Oryza sativa Uncharacterized protein (OsJ_02383)

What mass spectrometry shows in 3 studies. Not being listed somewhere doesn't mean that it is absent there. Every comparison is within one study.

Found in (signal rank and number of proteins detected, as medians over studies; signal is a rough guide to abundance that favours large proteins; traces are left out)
seed [no. 1200 of 6000 (1 study)]
leaf [no. 1400 of 7700 (2 studies, 1000 to 1800)]
cultured cells [no. 1300 of 1900 (1 study)]